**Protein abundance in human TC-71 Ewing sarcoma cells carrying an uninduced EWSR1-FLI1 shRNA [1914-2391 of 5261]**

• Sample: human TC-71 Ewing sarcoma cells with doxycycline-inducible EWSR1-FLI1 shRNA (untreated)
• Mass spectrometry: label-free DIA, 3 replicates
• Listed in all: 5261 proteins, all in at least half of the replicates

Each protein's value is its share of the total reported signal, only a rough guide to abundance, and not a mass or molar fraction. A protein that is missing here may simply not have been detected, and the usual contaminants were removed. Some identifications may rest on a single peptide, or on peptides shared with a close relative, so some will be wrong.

Sorting nexin-6 (SNX6): 61 ppm; Protein LSM14 homolog A (LSM14A): 61 ppm; NHL repeat-containing protein 2 (NHLRC2): 61 ppm; Ubiquitin carboxyl-terminal hydrolase 9X (USP9X): 61 ppm; Lysosome membrane protein 2 (SCARB2): 61 ppm; U6 snRNA-associated Sm-like protein LSm4 (LSM4): 61 ppm; AP-1 complex subunit mu-1 (AP1M1): 60 ppm; Ubiquitin-conjugating enzyme E2 variant 2 (UBE2V2): 60 ppm; CD81 antigen (CD81): 60 ppm; C-terminal-binding protein 1 (CTBP1): 60 ppm; Transmembrane emp24 domain-containing protein 9 (TMED9): 60 ppm; Replication factor C subunit 1 (RFC1): 60 ppm; SR-related and CTD-associated factor 4 (SCAF4): 60 ppm; NHP2-like protein 1 (SNU13): 60 ppm; GTP-binding protein 1 (GTPBP1): 60 ppm; Ubiquitin-conjugating enzyme E2 variant 1 (UBE2V1): 60 ppm; Integrator complex subunit 1 (INTS1): 60 ppm.
DNA primase large subunit (PRIM2): 60 ppm; KRR1 small subunit processome component homolog (KRR1): 60 ppm; Carbonyl reductase [NADPH] 3 (CBR3): 60 ppm; Deoxynucleotidyltransferase terminal-interacting protein 2 (DNTTIP2): 59 ppm; Signal peptidase complex subunit 3 (SPCS3): 59 ppm; Signal recognition particle 9 kDa protein (SRP9): 59 ppm; Pre-mRNA-splicing factor SYF1 (XAB2): 59 ppm; Dystonin (DST): 59 ppm; Serine/threonine-protein phosphatase 2A 55 kDa regulatory subunit B alpha isoform (PPP2R2A): 59 ppm; Galectin-9 (LGALS9): 59 ppm; Isocitrate dehydrogenase [NAD] subunit alpha, mitochondrial (IDH3A): 59 ppm; Membrane-associated progesterone receptor component 2 (PGRMC2): 59 ppm; Zinc finger protein ubi-d4 (DPF2): 59 ppm; Cullin-5 (CUL5): 59 ppm; E3 ubiquitin-protein ligase MYCBP2 (MYCBP2): 59 ppm; Sickle tail protein homolog (KIAA1217): 59 ppm; Ubiquitin carboxyl-terminal hydrolase 11 (USP11): 59 ppm.
BAG family molecular chaperone regulator 2 (BAG2): 59 ppm; Coilin (COIL): 59 ppm; Serine/arginine-rich splicing factor 10 (SRSF10): 59 ppm; Transmembrane protein 205 (TMEM205): 59 ppm; Partner of Y14 and mago (PYM1): 59 ppm; Peptidyl-prolyl cis-trans isomerase G (PPIG): 59 ppm; Ephrin-B1 (EFNB1): 59 ppm; Dedicator of cytokinesis protein 8 (DOCK8): 59 ppm; Kynurenine--oxoglutarate transaminase 3 (KYAT3): 59 ppm; Oxysterol-binding protein-related protein 8 (OSBPL8): 59 ppm; Gamma-glutamyl hydrolase (GGH): 58 ppm; Unconventional myosin-IXb (MYO9B): 58 ppm; Cullin-4A (CUL4A): 58 ppm; BH3-interacting domain death agonist (BID): 58 ppm; Probable serine carboxypeptidase CPVL (CPVL): 58 ppm; Homologous-pairing protein 2 homolog (PSMC3IP): 58 ppm; Translation initiation factor eIF2B subunit beta (EIF2B2): 58 ppm.
Trafficking protein particle complex subunit 9 (TRAPPC9): 58 ppm; ATP synthase peripheral stalk subunit d, mitochondrial (ATP5PD): 58 ppm; Alpha-2-macroglobulin receptor-associated protein (LRPAP1): 58 ppm; Ubiquitin-conjugating enzyme E2 Z (UBE2Z): 58 ppm; Rap1 GTPase-GDP dissociation stimulator 1 (RAP1GDS1): 58 ppm; Serine/threonine-protein kinase Nek9 (NEK9): 58 ppm; 3-oxoacyl-[acyl-carrier-protein] reductase (CBR4): 58 ppm; Regulatory-associated protein of mTOR (RPTOR): 58 ppm; Ribosome quality control complex subunit NEMF (NEMF): 58 ppm; Probable cytosolic iron-sulfur protein assembly protein CIAO1 (CIAO1): 58 ppm; T-box brain protein 1 (TBR1): 58 ppm; CWF19-like protein 1 (CWF19L1): 58 ppm; Rho GDP-dissociation inhibitor 2 (ARHGDIB): 57 ppm; Cytochrome b-c1 complex subunit Rieske, mitochondrial (UQCRFS1): 57 ppm; Cytospin-A (SPECC1L): 57 ppm; Poly(A)-specific ribonuclease PARN (PARN): 57 ppm; Cytotoxic granule associated RNA binding protein TIA1 (TIA1): 57 ppm.
EH domain-containing protein 4 (EHD4): 57 ppm; DDB1- and CUL4-associated factor 13 (DCAF13): 57 ppm; Chromatin target of PRMT1 protein (CHTOP): 57 ppm; Geranylgeranyl transferase type-2 subunit beta (RABGGTB): 57 ppm; TBC1 domain family member 9B (TBC1D9B): 57 ppm; Uracil-DNA glycosylase (UNG): 57 ppm; Autophagy-related protein 9A (ATG9A): 57 ppm; Gelsolin (GSN): 57 ppm; NADH dehydrogenase [ubiquinone] iron-sulfur protein 7, mitochondrial (NDUFS7): 57 ppm; Branched-chain-amino-acid aminotransferase, mitochondrial (BCAT2): 57 ppm; Serine--tRNA ligase, mitochondrial (SARS2): 57 ppm; Constitutive coactivator of PPAR-gamma-like protein 1 (FAM120A): 57 ppm; Clathrin interactor 1 (CLINT1): 57 ppm; Coactosin-like protein (COTL1): 57 ppm; Methyl-CpG-binding domain protein 3 (MBD3): 57 ppm; Ras-related protein Rab-1B (RAB1B): 57 ppm; Scaffold attachment factor B2 (SAFB2): 57 ppm.
Serine/threonine-protein kinase RIO2 (RIOK2): 56 ppm; Negative elongation factor A (NELFA): 56 ppm; WD repeat-containing protein 48 (WDR48): 56 ppm; Guanine nucleotide-binding protein G(I)/G(S)/G(T) subunit beta-2 (GNB2): 56 ppm; Ran-binding protein 3 (RANBP3): 56 ppm; Rab GTPase-binding effector protein 1 (RABEP1): 56 ppm; 4-hydroxyphenylpyruvate dioxygenase-like protein (HPDL): 56 ppm; Vacuolar protein-sorting-associated protein 36 (VPS36): 56 ppm; Nuclear pore complex protein Nup50 (NUP50): 56 ppm; Epoxide hydrolase 1 (EPHX1): 56 ppm; Neurobeachin-like protein 2 (NBEAL2): 56 ppm; LIM domain only protein 7 (LMO7): 56 ppm; Multifunctional methyltransferase subunit TRM112-like protein (TRMT112): 56 ppm; E3 ubiquitin-protein ligase listerin (LTN1): 56 ppm; Clathrin light chain A (CLTA): 56 ppm; Small ribosomal subunit protein uS14 (RPS29): 56 ppm; Cathepsin B (CTSB): 56 ppm.
Serine/threonine-protein phosphatase 2A 56 kDa regulatory subunit delta isoform (PPP2R5D): 56 ppm; Cytochrome P450 20A1 (CYP20A1): 56 ppm; Carnitine O-palmitoyltransferase 2, mitochondrial (CPT2): 56 ppm; DNA fragmentation factor subunit alpha (DFFA): 56 ppm; Acyl-coenzyme A thioesterase 9, mitochondrial (ACOT9): 56 ppm; Transmembrane 9 superfamily member 4 (TM9SF4): 56 ppm; Terminal uridylyltransferase 7 (TUT7): 56 ppm; Pyruvate carboxylase, mitochondrial (PC): 56 ppm; Interferon-induced, double-stranded RNA-activated protein kinase (EIF2AK2): 56 ppm; DNA-directed RNA polymerase III subunit RPC1 (POLR3A): 55 ppm; Zinc finger protein 512 (ZNF512): 55 ppm; tRNA-dihydrouridine(47) synthase [NAD(P)(+)]-like (DUS3L): 55 ppm; Large ribosomal subunit protein mL44 (MRPL44): 55 ppm; SPARC (SPARC): 55 ppm; Lysophosphatidylcholine acyltransferase 1 (LPCAT1): 55 ppm; Beta-hexosaminidase subunit alpha (HEXA): 55 ppm; Tubulin-specific chaperone A (TBCA): 55 ppm.
Guanylate-binding protein 5 (GBP5): 55 ppm; Enoyl-CoA delta isomerase 1, mitochondrial (ECI1): 55 ppm; Vesicle-associated membrane protein 3 (VAMP3): 55 ppm; General transcription factor IIF subunit 2 (GTF2F2): 55 ppm; Junction plakoglobin (JUP): 55 ppm; 3-ketoacyl-CoA thiolase, peroxisomal (ACAA1): 55 ppm; A-kinase anchor protein 8 (AKAP8): 55 ppm; Dolichyl-phosphate beta-glucosyltransferase (ALG5): 54 ppm; Neurochondrin (NCDN): 54 ppm; Sepiapterin reductase (SPR): 54 ppm; FH1/FH2 domain-containing protein 1 (FHOD1): 54 ppm; Phosphorylase b kinase regulatory subunit alpha, liver isoform (PHKA2): 54 ppm; Ataxin-2 (ATXN2): 54 ppm; Glutamine synthetase (GLUL): 54 ppm; Small ribosomal subunit protein mS40 (MRPS18B): 54 ppm; Girdin (CCDC88A): 54 ppm; U3 small nucleolar RNA-associated protein 15 homolog (UTP15): 54 ppm.
Cofilin-2 (CFL2): 54 ppm; DNA topoisomerase 3-beta-1 (TOP3B): 54 ppm; Ubiquitin carboxyl-terminal hydrolase 4 (USP4): 54 ppm; Poly(A) polymerase alpha (PAPOLA): 54 ppm; Nucleoplasmin-3 (NPM3): 54 ppm; Intron Large complex component GCFC2 (GCFC2): 54 ppm; WD repeat-containing protein 18 (WDR18): 54 ppm; NF-kappa-B-repressing factor (NKRF): 54 ppm; Large ribosomal subunit protein uL13m (MRPL13): 54 ppm; Guanine nucleotide-binding protein subunit alpha-13 (GNA13): 53 ppm; Ribonuclease H2 subunit A (RNASEH2A): 53 ppm; Zinc finger CCCH domain-containing protein 14 (ZC3H14): 53 ppm; Zinc finger protein 277 (ZNF277): 53 ppm; Replication protein A 14 kDa subunit (RPA3): 53 ppm; RNA polymerase-associated protein RTF1 homolog (RTF1): 53 ppm; Propionyl-CoA carboxylase beta chain, mitochondrial (PCCB): 53 ppm; Large ribosomal subunit protein uL23m (MRPL23): 53 ppm.
Septin-5 (SEPTIN5): 53 ppm; Zinc finger CCCH domain-containing protein 11A (ZC3H11A): 53 ppm; Cullin-2 (CUL2): 53 ppm; U3 small nucleolar RNA-interacting protein 2 (RRP9): 53 ppm; Deoxyribose-phosphate aldolase (DERA): 53 ppm; Transforming growth factor beta-1 proprotein (TGFB1): 53 ppm; Conserved oligomeric Golgi complex subunit 4 (COG4): 53 ppm; Large neutral amino acids transporter small subunit 1 (SLC7A5): 53 ppm; Small ribosomal subunit protein mS37 (CHCHD1): 53 ppm; E3 ubiquitin-protein ligase HECTD3 (HECTD3): 53 ppm; Peptidyl-prolyl cis-trans isomerase F, mitochondrial (PPIF): 53 ppm; WD repeat and FYVE domain-containing protein 1 (WDFY1): 53 ppm; Sorting nexin-2 (SNX2): 53 ppm; Large ribosomal subunit protein mL66 (MRPS18A): 53 ppm; DNA polymerase delta subunit 2 (POLD2): 53 ppm; Peroxiredoxin-like 2A (PRXL2A): 52 ppm; Serine/threonine-protein phosphatase 2A 65 kDa regulatory subunit A beta isoform (PPP2R1B): 52 ppm.
Serine/threonine-protein phosphatase 1 regulatory subunit 10 (PPP1R10): 52 ppm; La-related protein 4B (LARP4B): 52 ppm; Lipopolysaccharide-responsive and beige-like anchor protein (LRBA): 52 ppm; Targeting protein for Xklp2 (TPX2): 52 ppm; Armadillo repeat-containing X-linked protein 3 (ARMCX3): 52 ppm; Myosin light chain 1/3, skeletal muscle isoform (MYL1): 52 ppm; Pyruvate dehydrogenase protein X component, mitochondrial (PDHX): 52 ppm; G patch domain-containing protein 8 (GPATCH8): 52 ppm; Large ribosomal subunit protein uL24m (MRPL24): 52 ppm; OCIA domain-containing protein 1 (OCIAD1): 52 ppm; RAS guanyl-releasing protein 4 (RASGRP4): 52 ppm; FERM, ARHGEF and pleckstrin domain-containing protein 1 (FARP1): 52 ppm; Plexin-B2 (PLXNB2): 52 ppm; Metaxin-1 (MTX1): 52 ppm; Queuine tRNA-ribosyltransferase accessory subunit 2 (QTRT2): 52 ppm; DNA-directed RNA polymerase II subunit RPB3 (POLR2C): 52 ppm; Prostaglandin E synthase 2 (PTGES2): 52 ppm.
Small ribosomal subunit protein uS17m (MRPS17): 52 ppm; Mitochondrial import receptor subunit TOM5 homolog (TOMM5): 52 ppm; WASH complex subunit 4 (WASHC4): 51 ppm; Transcriptional repressor protein YY1 (YY1): 51 ppm; Vacuolar protein sorting-associated protein 4A (VPS4A): 51 ppm; Transcription elongation factor A protein 1 (TCEA1): 51 ppm; NIF3-like protein 1 (NIF3L1): 51 ppm; Serine/threonine-protein kinase TAO1 (TAOK1): 51 ppm; Sorcin (SRI): 51 ppm; Transformation/transcription domain-associated protein (TRRAP): 51 ppm; Uncharacterized aarF domain-containing protein kinase 2 (ADCK2): 51 ppm; COP9 signalosome complex subunit 7b (COPS7B): 51 ppm; Zinc finger Ran-binding domain-containing protein 2 (ZRANB2): 51 ppm; Aldehyde dehydrogenase X, mitochondrial (ALDH1B1): 51 ppm; Reticulon-3 (RTN3): 51 ppm; ATP-dependent RNA helicase DHX8 (DHX8): 51 ppm; KN motif and ankyrin repeat domain-containing protein 3 (KANK3): 51 ppm.
Arf-GAP with Rho-GAP domain, ANK repeat and PH domain-containing protein 1 (ARAP1): 51 ppm; E3 ubiquitin-protein ligase BRE1A (RNF20): 51 ppm; Nucleosome-remodeling factor subunit BPTF (BPTF): 51 ppm; ADP-ribosylation factor-like protein 2 (ARL2): 51 ppm; Small ribosomal subunit protein mS31 (MRPS31): 51 ppm; Dual specificity mitogen-activated protein kinase kinase 2 (MAP2K2): 51 ppm; Testis-expressed protein 10 (TEX10): 51 ppm; Drebrin-like protein (DBNL): 51 ppm; Phosducin-like protein 3 (PDCL3): 50 ppm; Beta-galactosidase (GLB1): 50 ppm; CDGSH iron-sulfur domain-containing protein 2 (CISD2): 50 ppm; Negative elongation factor E (NELFE): 50 ppm; Early endosome antigen 1 (EEA1): 50 ppm; Perilipin-3 (PLIN3): 50 ppm; Glucosamine 6-phosphate N-acetyltransferase (GNPNAT1): 50 ppm; Cyclin-dependent kinase 9 (CDK9): 50 ppm; COP9 signalosome complex subunit 6 (COPS6): 50 ppm.
Band 4.1-like protein 1 (EPB41L1): 50 ppm; Dynactin subunit 4 (DCTN4): 50 ppm; Vacuolar protein-sorting-associated protein 25 (VPS25): 50 ppm; Oxysterol-binding protein-related protein 9 (OSBPL9): 50 ppm; NAD kinase 2, mitochondrial (NADK2): 50 ppm; Nucleolar protein 10 (NOL10): 50 ppm; Large ribosomal subunit protein uL10m (MRPL10): 50 ppm; U6 snRNA-associated Sm-like protein LSm2 (LSM2): 50 ppm; Tricarboxylate transport protein, mitochondrial (SLC25A1): 50 ppm; Exocyst complex component 4 (EXOC4): 50 ppm; Translational activator of cytochrome c oxidase 1 (TACO1): 50 ppm; Ubiquitin carboxyl-terminal hydrolase 47 (USP47): 50 ppm; Sigma non-opioid intracellular receptor 1 (SIGMAR1): 50 ppm; Myotubularin-related protein 5 (SBF1): 50 ppm; Rho GTPase-activating protein 4 (ARHGAP4): 50 ppm; Zinc finger MYM-type protein 2 (ZMYM2): 49 ppm; ADP-ribosylation factor-like protein 6-interacting protein 4 (ARL6IP4): 49 ppm.
Kanadaptin (SLC4A1AP): 49 ppm; Microtubule-associated serine/threonine-protein kinase 4 (MAST4): 49 ppm; Small ribosomal subunit protein eS28 (RPS28): 49 ppm; Dolichol-phosphate mannosyltransferase subunit 1 (DPM1): 49 ppm; Small ribosomal subunit protein mS23 (MRPS23): 49 ppm; Dual specificity mitogen-activated protein kinase kinase 1 (MAP2K1): 49 ppm; Protein adenylyltransferase SelO, mitochondrial (SELENOO): 49 ppm; Transmembrane protein 33 (TMEM33): 49 ppm; Zinc finger CCCH domain-containing protein 18 (ZC3H18): 49 ppm; Tyrosine-protein phosphatase non-receptor type 11 (PTPN11): 49 ppm; MMS19 nucleotide excision repair protein homolog (MMS19): 49 ppm; Protein O-glucosyltransferase 3 (POGLUT3): 49 ppm; Protein canopy homolog 2 (CNPY2): 49 ppm; Interferon-inducible double-stranded RNA-dependent protein kinase activator A (PRKRA): 49 ppm; ADP-ribosylation factor-like protein 3 (ARL3): 49 ppm; Calponin-3 (CNN3): 49 ppm; Zinc finger protein ZPR1 (ZPR1): 49 ppm.
Nucleolar pre-ribosomal-associated protein 1 (URB1): 49 ppm; Tumor protein D54 (TPD52L2): 49 ppm; Endophilin-B1 (SH3GLB1): 49 ppm; MOB-like protein phocein (MOB4): 49 ppm; AP-3 complex subunit mu-1 (AP3M1): 48 ppm; Peptidyl-prolyl cis-trans isomerase FKBP2 (FKBP2): 48 ppm; Splicing factor 45 (RBM17): 48 ppm; D-aminoacyl-tRNA deacylase 1 (DTD1): 48 ppm; Peptidyl-prolyl cis-trans isomerase-like 4 (PPIL4): 48 ppm; Small ribosomal subunit protein mS26 (MRPS26): 48 ppm; Ubiquitin-like modifier-activating enzyme 5 (UBA5): 48 ppm; WD repeat-containing protein 75 (WDR75): 48 ppm; Thiol S-methyltransferase TMT1A (TMT1A): 48 ppm; Lipid droplet-regulating VLDL assembly factor AUP1 (AUP1): 48 ppm; Target of EGR1 protein 1 (TOE1): 48 ppm; Major facilitator superfamily domain-containing protein 10 (MFSD10): 48 ppm; Glutathione S-transferase kappa 1 (GSTK1): 48 ppm.
Myeloid-derived growth factor (MYDGF): 48 ppm; Serine/threonine-protein phosphatase 6 catalytic subunit (PPP6C): 48 ppm; Tumor protein D52 (TPD52): 48 ppm; 3-mercaptopyruvate sulfurtransferase (MPST): 48 ppm; Tumor susceptibility gene 101 protein (TSG101): 48 ppm; Syntaxin-7 (STX7): 48 ppm; Suppressor of SWI4 1 homolog (PPAN): 48 ppm; PCI domain-containing protein 2 (PCID2): 48 ppm; Myelin expression factor 2 (MYEF2): 47 ppm; 5'-AMP-activated protein kinase subunit gamma-1 (PRKAG1): 47 ppm; Serum paraoxonase/arylesterase 2 (PON2): 47 ppm; Schlafen family member 11 (SLFN11): 47 ppm; NADH dehydrogenase [ubiquinone] 1 beta subcomplex subunit 8, mitochondrial (NDUFB8): 47 ppm; Tubulin-specific chaperone E (TBCE): 47 ppm; Proteasome inhibitor PI31 subunit (PSMF1): 47 ppm; Protein enabled homolog (ENAH): 47 ppm; Collagen alpha-1(VI) chain (COL6A1): 47 ppm.
Large ribosomal subunit protein uL3m (MRPL3): 47 ppm; Rab-like protein 6 (RABL6): 47 ppm; Phosphatidylinositol 3,4,5-trisphosphate 5-phosphatase 1 (INPP5D): 47 ppm; Transmembrane protein 43 (TMEM43): 47 ppm; Mitochondrial Rho GTPase 2 (RHOT2): 47 ppm; Queuine tRNA-ribosyltransferase catalytic subunit 1 (QTRT1): 47 ppm; Protein cornichon homolog 4 (CNIH4): 47 ppm; Ral GTPase-activating protein subunit beta (RALGAPB): 47 ppm; Zinc finger CCHC domain-containing protein 3 (ZCCHC3): 47 ppm; General transcription factor 3C polypeptide 3 (GTF3C3): 47 ppm; Nucleolar protein 16 (NOP16): 47 ppm; Ubiquitin-like-conjugating enzyme ATG3 (ATG3): 47 ppm; F-box-like/WD repeat-containing protein TBL1XR1 (TBL1XR1): 47 ppm; Microtubule-associated protein 1S (MAP1S): 47 ppm; Coiled-coil domain-containing protein 6 (CCDC6): 47 ppm; La-related protein 7 (LARP7): 47 ppm; Reticulocalbin-1 (RCN1): 47 ppm.
DNA polymerase delta subunit 3 (POLD3): 47 ppm; Peroxisomal bifunctional enzyme (EHHADH): 47 ppm; NADH dehydrogenase [ubiquinone] flavoprotein 2, mitochondrial (NDUFV2): 47 ppm; Rap1 GTPase-activating protein 1 (RAP1GAP): 47 ppm; ATP-dependent RNA helicase SUPV3L1, mitochondrial (SUPV3L1): 47 ppm; Serine/threonine-protein kinase PRP4 homolog (PRP4K): 47 ppm; Acyl-protein thioesterase 2 (LYPLA2): 47 ppm; THO complex subunit 5 (THOC5): 46 ppm; Signal peptidase complex subunit 1 (SPCS1): 46 ppm; Cystine/glutamate transporter (SLC7A11): 46 ppm; Phosphatidylinositol 4-kinase alpha (PI4KA): 46 ppm; 5-hydroxymethyl-dUMP N-hydrolase (DNPH1): 46 ppm; Large ribosomal subunit protein mL62 (MRPL58): 46 ppm; Polypeptide N-acetylgalactosaminyltransferase 2 (GALNT2): 46 ppm; CAP-Gly domain-containing linker protein 1 (CLIP1): 46 ppm; NEDD8 ultimate buster 1 (NUB1): 46 ppm; MAX gene-associated protein (MGA): 46 ppm.
Nicotinate-nucleotide pyrophosphorylase [carboxylating] (QPRT): 46 ppm; 18S rRNA (guanine-N(7))-methyltransferase (BUD23): 46 ppm; Constitutive coactivator of peroxisome proliferator-activated receptor gamma (FAM120B): 46 ppm; Synaptobrevin homolog YKT6 (YKT6): 46 ppm; Pericentrin (PCNT): 46 ppm; CTP synthase 2 (CTPS2): 46 ppm; Thymocyte nuclear protein 1 (THYN1): 46 ppm; Protein Hook homolog 1 (HOOK1): 46 ppm; SRA stem-loop-interacting RNA-binding protein, mitochondrial (SLIRP): 46 ppm; Laminin subunit gamma-1 (LAMC1): 46 ppm; Tuftelin-interacting protein 11 (TFIP11): 45 ppm; Ubiquitin domain-containing protein UBFD1 (UBFD1): 45 ppm; Fanconi anemia group I protein (FANCI): 45 ppm; Tyrosine-protein kinase JAK1 (JAK1): 45 ppm; Chromodomain-helicase-DNA-binding protein 5 (CHD5): 45 ppm; Actin-related protein 2/3 complex subunit 5-like protein (ARPC5L): 45 ppm; Double-stranded RNA-binding protein Staufen homolog 2 (STAU2): 45 ppm.
Lysosomal alpha-mannosidase (MAN2B1): 45 ppm; SAFB-like transcription modulator (SLTM): 45 ppm; General transcription factor 3C polypeptide 2 (GTF3C2): 45 ppm; Large ribosomal subunit protein uL15m (MRPL15): 45 ppm; Pre-mRNA-splicing factor RBM22 (RBM22): 45 ppm; Tubulin beta-4A chain (TUBB4A): 45 ppm; RNA-binding protein 4 (RBM4): 45 ppm; Acyl-CoA (8-3)-desaturase (FADS1): 45 ppm; Protein kinase C iota type (PRKCI): 45 ppm; N-acetylglucosamine-6-sulfatase (GNS): 45 ppm; L-xylulose reductase (DCXR): 45 ppm; Pre-mRNA-splicing factor SPF27 (BCAS2): 45 ppm; Probable ATP-dependent RNA helicase DDX20 (DDX20): 45 ppm; Lymphoid-specific helicase (HELLS): 45 ppm; Translation initiation factor eIF2 assembly protein (CDC123): 45 ppm; Cyclin-dependent kinase 5 (CDK5): 45 ppm; Protein HEXIM1 (HEXIM1): 45 ppm.
UBX domain-containing protein 7 (UBXN7): 45 ppm; MICOS complex subunit MIC19 (CHCHD3): 45 ppm; Nucleolysin TIAR (TIAL1): 45 ppm; WD repeat-containing protein 82 (WDR82): 45 ppm; Serine/arginine-rich splicing factor 9 (SRSF9): 44 ppm; Bifunctional arginine demethylase and lysyl-hydroxylase JMJD6 (JMJD6): 44 ppm; ADP-ribosylation factor 6 (ARF6): 44 ppm; Adenylate cyclase type 6 (ADCY6): 44 ppm; Derlin-1 (DERL1): 44 ppm; E3 ubiquitin-protein ligase ZNF598 (ZNF598): 44 ppm; ATP synthase F(0) complex subunit e, mitochondrial (ATP5ME): 44 ppm; Glutathione S-transferase Mu 1 (GSTM1): 44 ppm; AT-rich interactive domain-containing protein 2 (ARID2): 44 ppm; Bifunctional UDP-N-acetylglucosamine 2-epimerase/N-acetylmannosamine kinase (GNE): 44 ppm; Large ribosomal subunit protein eL37 (RPL37): 44 ppm; Protein AHNAK2 (AHNAK2): 44 ppm; Rabankyrin-5 (ANKFY1): 44 ppm.
Rho guanine nucleotide exchange factor 40 (ARHGEF40): 44 ppm; Alpha-ketoglutarate-dependent dioxygenase FTO (FTO): 44 ppm; ARF GTPase-activating protein GIT1 (GIT1): 44 ppm; Proteasome assembly chaperone 2 (PSMG2): 44 ppm; Lysosomal Pro-X carboxypeptidase (PRCP): 44 ppm; Eukaryotic translation initiation factor 2D (EIF2D): 44 ppm; Polypyrimidine tract-binding protein 3 (PTBP3): 43 ppm; Inositol hexakisphosphate and diphosphoinositol-pentakisphosphate kinase 2 (PPIP5K2): 43 ppm; Kinesin-like protein KIF22 (KIF22): 43 ppm; Collagen alpha-3(VI) chain (COL6A3): 43 ppm; L-lactate dehydrogenase A-like 6A (LDHAL6A): 43 ppm; Protein FAM162A (FAM162A): 43 ppm; Histone chaperone ASF1A (ASF1A): 43 ppm; Actin-related protein 2/3 complex subunit 1A (ARPC1A): 43 ppm; Lysosomal acid glucosylceramidase (GBA1): 43 ppm; ADP-ribosylation factor-like protein 1 (ARL1): 43 ppm; IST1 homolog (IST1): 43 ppm.
LEM domain-containing protein 2 (LEMD2): 43 ppm; Calcium-binding protein 39 (CAB39): 43 ppm; 5'-3' exonuclease PLD3 (PLD3): 43 ppm; Retrotransposon-derived protein PEG10 (PEG10): 43 ppm; Epidermal growth factor receptor substrate 15 (EPS15): 43 ppm; THO complex subunit 6 (THOC6): 43 ppm; Glutaryl-CoA dehydrogenase, mitochondrial (GCDH): 43 ppm; Acetoacetyl-CoA synthetase (AACS): 43 ppm; G kinase-anchoring protein 1 (GKAP1): 43 ppm; Barrier-to-autointegration factor (BANF1): 43 ppm; Zinc finger MYM-type protein 3 (ZMYM3): 43 ppm; Protein polybromo-1 (PBRM1): 43 ppm; S-adenosylhomocysteine hydrolase-like protein 1 (AHCYL1): 43 ppm; Probable ATP-dependent RNA helicase DDX52 (DDX52): 43 ppm; Plastin-1 (PLS1): 43 ppm; Coiled-coil and C2 domain-containing protein 1B (CC2D1B): 43 ppm; Dynein axonemal heavy chain 5 (DNAH5): 43 ppm.
Enhancer of mRNA-decapping protein 3 (EDC3): 42 ppm; Tubulin-specific chaperone C (TBCC): 42 ppm; Chondroitin sulfate synthase 2 (CHPF): 42 ppm; ER membrane protein complex subunit 3 (EMC3): 42 ppm; Serine/threonine-protein phosphatase PP1-gamma catalytic subunit (PPP1CC): 42 ppm; EF-hand domain-containing protein D1 (EFHD1): 42 ppm; ADP-ribosylhydrolase ARH3 (ADPRS): 42 ppm; Integrin beta-6 (ITGB6): 42 ppm; mRNA cap guanine-N(7) methyltransferase (RNMT): 42 ppm; Survival motor neuron protein (SMN1): 42 ppm; tRNA N6-adenosine threonylcarbamoyltransferase (OSGEP): 42 ppm; Retinoblastoma-binding protein 5 (RBBP5): 42 ppm; Jupiter microtubule associated homolog 1 (JPT1): 42 ppm; Guanine nucleotide-binding protein-like 1 (GNL1): 42 ppm; Ras-related protein Rab-5A (RAB5A): 42 ppm; Negative elongation factor C/D (NELFCD): 42 ppm; Proto-oncogene vav (VAV1): 42 ppm.
Protein NPAT (NPAT): 42 ppm; Complex III assembly factor LYRM7 (LYRM7): 42 ppm; Transcriptional regulator ATRX (ATRX): 42 ppm; Beta-hexosaminidase subunit beta (HEXB): 42 ppm; Lysosome-associated membrane glycoprotein 1 (LAMP1): 42 ppm; Axin interactor, dorsalization-associated protein (AIDA): 42 ppm; PITH domain-containing protein 1 (PITHD1): 42 ppm; Putative divalent cation/proton antiporter TMEM165 (TMEM165): 42 ppm; Centromere protein F (CENPF): 42 ppm; Leucine--tRNA ligase, mitochondrial (LARS2): 42 ppm; Dedicator of cytokinesis protein 7 (DOCK7): 42 ppm; IgG receptor FcRn large subunit p51 (FCGRT): 42 ppm; Large ribosomal subunit protein mL49 (MRPL49): 42 ppm; Endoplasmic reticulum junction formation protein lunapark (LNPK): 42 ppm; 2',5'-phosphodiesterase 12 (PDE12): 42 ppm; Protein FAM91A1 (FAM91A1): 41 ppm; Neurofilament heavy polypeptide (NEFH): 41 ppm.
DNA-directed RNA polymerase III subunit RPC3 (POLR3C): 41 ppm; RalBP1-associated Eps domain-containing protein 1 (REPS1): 41 ppm; Exportin-4 (XPO4): 41 ppm; Aflatoxin B1 aldehyde reductase member 2 (AKR7A2): 41 ppm; V-type proton ATPase subunit E 1 (ATP6V1E1): 41 ppm; ETS domain-containing transcription factor ERF (ERF): 41 ppm; tRNA (guanine(27)-N(2))-dimethyltransferase (TRMT1L): 41 ppm; Surfeit locus protein 6 (SURF6): 41 ppm; RNA-binding protein 27 (RBM27): 41 ppm; Probable ATP-dependent RNA helicase DDX10 (DDX10): 41 ppm; Nucleoporin NDC1 (NDC1): 41 ppm; Opioid growth factor receptor (OGFR): 41 ppm; Lysine-specific demethylase 3B (KDM3B): 41 ppm; LanC-like protein 2 (LANCL2): 41 ppm; Diphosphoinositol polyphosphate phosphohydrolase 2 (NUDT4): 41 ppm; Decreased expression in renal and prostate cancer protein (DERPC): 41 ppm; Signal peptidase complex catalytic subunit SEC11A (SEC11A): 41 ppm.
S-methyl-5'-thioadenosine phosphorylase (MTAP): 41 ppm; Cap-specific mRNA (nucleoside-2'-O-)-methyltransferase 1 (CMTR1): 41 ppm; Dimethyladenosine transferase (DIMT1): 41 ppm; NADH dehydrogenase [ubiquinone] 1 beta subcomplex subunit 6 (NDUFB6): 41 ppm; Insulin receptor substrate 2 (IRS2): 41 ppm; Peptidyl-prolyl cis-trans isomerase FKBP11 (FKBP11): 41 ppm; ATPase family AAA domain-containing protein 3B (ATAD3B): 41 ppm; Electrogenic aspartate/glutamate antiporter SLC25A12, mitochondrial (SLC25A12): 41 ppm; pre-mRNA 3' end processing protein WDR33 (WDR33): 41 ppm; Ribosome biogenesis protein SLX9 homolog (SLX9): 41 ppm; Pre-mRNA-splicing factor ATP-dependent RNA helicase PRP16 (DHX38): 40 ppm; Nibrin (NBN): 40 ppm; Mitochondrial dicarboxylate carrier (SLC25A10): 40 ppm; Palmitoyl-protein thioesterase ABHD10, mitochondrial (ABHD10): 40 ppm; Retinoid-inducible serine carboxypeptidase (SCPEP1): 40 ppm; Protein FRG1 (FRG1): 40 ppm; Serine hydroxymethyltransferase, cytosolic (SHMT1): 40 ppm.
Protein kinase C alpha type (PRKCA): 40 ppm; DNA polymerase alpha subunit B (POLA2): 40 ppm.